# Sus scrofa Serine and arginine rich splicing factor 7 (SRSF7) [A0A287ASZ5]

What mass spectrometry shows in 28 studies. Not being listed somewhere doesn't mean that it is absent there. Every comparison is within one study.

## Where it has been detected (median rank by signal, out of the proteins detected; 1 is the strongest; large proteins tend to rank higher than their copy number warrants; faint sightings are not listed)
stomach fundus: #130 of 2400 (1 study)
duodenum: #180 of 3500 (1 study)
oocytes: #140 of 1700 (1 study)
jejunum: #200 of 3500 (1 study)
proximal colon: #250 of 3500 (1 study)
pancreas: #390 of 6500 (2 studies, 370 to 420)
pancreatic ductal organoids: #450 of 8300 (1 study)
stomach pylorus: #280 of 3000 (1 study)
breast: #270 of 2200 (1 study)
peripheral blood mononuclear cells: #320 of 2800 (1 study)
airway leukocytes: #320 of 2400 (1 study)
cecum: #420 of 3500 (1 study)
lung: #530 of 4600 (1 study)
pituitary gland: #640 of 6400 (1 study)
granulosa cells: #540 of 4300 (1 study)
distal colon: #500 of 3200 (1 study)
IPEC-J2 cells (Sus scrofa with Salmonella enterica): #430 of 2100 (1 study)
longissimus dorsi muscle: #690 of 5100 (1 study)
endometrium: #700 of 5100 (1 study)
artery: #470 of 2100 (1 study)
lung: #690 of 4200 (2 studies, 400 to 990)
glomerulus: #410 of 1400 (1 study)
IPEC-J2 cells: #520 of 2000 (1 study)
lung upper lobe: #680 of 2900 (1 study)
lung lower lobe: #720 of 3200 (1 study)
small intestine submucosa: #500 of 1300 (1 study)
liver: #850 of 3700 (2 studies, 540 to 1200)
anterior pituitary cells: #1200 of 6400 (1 study)
left atrium: #1100 of 5200 (1 study)
right ventricle: #1100 of 5000 (1 study)
right atrium: #1100 of 5200 (1 study)
kidney: #990 of 3300 (1 study)
left ventricle: #1200 of 5000 (1 study)
jejunum: #680 of 1300 (1 study)
ileum: #1100 of 3300 (1 study)
jejunum (Sus scrofa domesticus with Porcine epidemic diarrhea virus): #680 of 1300 (1 study)
heart left ventricle: #1100 of 3500 (1 study)
vocal fold: #900 of 1600 (1 study)
heart: #1200 of 2400 (1 study)
skeletal muscle: #1500 of 3000 (1 study)
cerebral cortex: #1800 of 4600 (1 study)
caudate nucleus: #2100 of 5100 (1 study)

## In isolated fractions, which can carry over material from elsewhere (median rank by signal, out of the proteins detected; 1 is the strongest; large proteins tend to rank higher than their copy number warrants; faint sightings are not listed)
artery, decellularized extracellular matrix: #420 of 2400 (1 study)

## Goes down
6 months vs 0 months old, large-body Lijiang pigs — longissimus dorsi muscle of large-body Lijiang pigs — 3.1x (n=3)
6 months vs 0 months old, small-body Lijiang pigs — longissimus dorsi muscle of small-body Lijiang pigs — 2.2x (n=3)